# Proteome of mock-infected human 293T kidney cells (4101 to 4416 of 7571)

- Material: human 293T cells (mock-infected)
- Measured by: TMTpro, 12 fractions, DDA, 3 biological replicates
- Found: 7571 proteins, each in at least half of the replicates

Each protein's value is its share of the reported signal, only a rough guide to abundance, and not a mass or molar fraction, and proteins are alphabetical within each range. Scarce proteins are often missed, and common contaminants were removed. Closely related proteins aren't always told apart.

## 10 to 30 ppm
AADAC; ABHD11; ACBD6; ACSF3; ACTR5; ACTR8; ADD2; AGA; AHCYL2; AKAP10; AKT1S1; ALG9; ANAPC10; AP1S1; APLP2; APPL1; ARHGEF18; ARID4B; ARL2BP; ARL6IP4; ARMC10; ASDURF; ATP6V1F; ATP7B; ATR; B3GALT6; B3GAT3; BCKDK.
BCL10; BET1L; BLTP3B; BRI3BP; BRMS1L; C15orf39; C19orf53; C5orf22; CAAP1; CABIN1; CACTIN; CAPN7; CASP6; CASP7; CBLL1; CBR4; CBX2; CCDC117; CCDC167; CCNH; CCNYL1; CDC7; CDKN2A; CEP43; CEP85; CERS4; CHML; CHST13.
CIAO2B; CISD3; CLCN3; CLDN6; CLDND1; COLEC12; COMMD9; CPNE2; CRBN; CSRP1; CSTF2T; CUSTOS; CWC25; CWF19L2; DCAKD; DCTD; DCTN6; DENND4A; DHPS; DHRS13; DHX40; DIAPH2; DMXL1; DNAJC5; DPH1; DSN1; DTL; DTNBP1.
DUS3L; ECT2; EDRF1; EGLN1; EI24; EMC10; EMC4; ERG28; ERGIC2; ERI3; EXT2; EYA3; F8A1; FAM169A; FARP2; FBLIM1; FBXL12; FBXO28; FBXO7; FKBP14; FLCN; FLRT3; FNBP1; FNBP4; FOXC1; FRA10AC1; FRAS1; FRRS1.
FRYL; FTL; FTSJ1; GAB1; GCA; GCFC2; GDAP1; GGA1; GLUD2; GMNN; GNAI1; GPALPP1; GSN; H2BC12; H2BC26; HEATR5A; HMGN4; HNMT; HPCAL1; IAH1; IFIT5; IMPDH1; INPP5K; INTS12; INTS6; ISCA2; ITGA1; ITGA2.
ITPRID2; KATNB1; KCTD5; KDM5A; KDM5C; KEAP1; KHDC4; KIAA0319L; KIF16B; KYAT1; LPGAT1; LRIF1; LSM8; LZTS2; MAN1A2; MED12; MED15; MED20; MED4; MED6; MED8; MEMO1; METTL13; METTL16; MEX3A; MPDZ; MPV17L2; MRFAP1.
MRPL54; MRS2; MTG2; MTMR12; MTRR; N4BP1; NAA35; NABP2; NCAM1; NCOA6; NEK6; NFKB2; NISCH; NIT1; NLRC4; NRAS; NUDT12; NUDT19; NXT1; OGFOD3; ORM1; PARVA; PAXBP1; PAXIP1; PCDH7; PCLAF; PDF; PFDN6.
PHF8; PI4K2B; PIBF1; PISD; PLD1; PLXNA1; PMF1; PNISR; PNPLA6; POLR2J; POMGNT2; POU3F3; PPIC; PPM1H; PPP1CB; PRAF2; PRMT7; PSMD5; PTDSS2; PTER; PTGR3; PXMP2; PXN; PYCR3; RAB11B; RAB3B; RAB43; RALBP1.
RB1CC1; RBBP9; RBM47; RBM7; REEP3; REEP4; RIOK2; RIPOR1; RMC1; RMND1; RNF14; RPL22L1; RPP14; RRM2B; RTN3; S100P; SAP130; SEC11C; SELENOS; SEPTIN10; SETD1A; SH3BP4; SHC1; SLAIN1; SLC20A2; SLC25A26; SLC4A7; SLC5A6.
SLC7A11; SLMAP; SPG7; SPINK1; SRA1; SRC; STAU2; SUDS3; SUOX; SYNE1; SYVN1; TAMM41; TDP1; TDRKH; THAP11; TLK2; TMED1; TMEM230; TMEM237; TNS3; TOM1L2; TONSL; TOR1A; TPM1; TPRG1L; TRAF2; TRAPPC1; TRIM27.
TRMT2A; TRMU; TTC5; TTF2; TTI1; TUBB8; TYW1; UBE2D1; UBE2G1; UBE2G2; UBE2H; UBE2J2; UBN1; UBP1; UBQLN2; UBXN6; UHRF2; VEZT; VPS26B; VPS39; VSNL1; WBP2; WDR37; YBEY; ZC3HAV1L; ZCCHC17; ZDHHC17; ZFP91.
ZNF146; ZNF346; ZNF428; ZNF44; ZNF592; ZNG1C; ZNHIT1; ZZEF1.